Homo sapiens AMPD1, AMP deaminase 1

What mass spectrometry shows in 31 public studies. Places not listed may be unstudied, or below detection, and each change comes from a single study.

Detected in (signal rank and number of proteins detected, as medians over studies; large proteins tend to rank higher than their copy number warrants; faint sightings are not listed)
- type 2 skeletal muscle fibers  no. 92 of 1900 (1 study)
- NCI-H929 cells  no. 200 of 8500 (1 study)
- soleus muscle  no. 190 of 4700 (2 studies, 150 to 230)
- type 1 skeletal muscle fibers  no. 130 of 1900 (1 study)
- muscle-tendon tissue  no. 180 of 3000 (1 study)
- skeletal muscle fibers  no. 180 of 2200 (7 studies, 110 to 280)
- skeletal muscle  no. 170 of 2000 (16 studies, middle half 150 to 190)
- LP-1 cells  no. 4200 of 8100 (1 study)
- OPM-2 cells  no. 4500 of 8100 (1 study)
- cultured cancer cells  no. 5300 of 8300 (1 study)
- MM.1S cells  no. 5300 of 8300 (1 study)

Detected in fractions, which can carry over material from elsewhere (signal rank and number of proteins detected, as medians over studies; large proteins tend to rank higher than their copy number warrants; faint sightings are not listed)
- skeletal muscle, mitochondria-enriched fraction  no. 180 of 1100 (1 study)

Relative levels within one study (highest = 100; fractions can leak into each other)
- fractions of neural stem cells: nucleus 100, whole 48

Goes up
- human MM.1S multiple myeloma cells | palbociclib (24 h) vs DMSO | 1.3x (n=2)

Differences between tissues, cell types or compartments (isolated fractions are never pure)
- human neural stem cells | nucleus vs whole cell input | 2x higher (n=4)
- human neural stem cells | nucleus vs cytosol | quantified only in nucleus (n=4)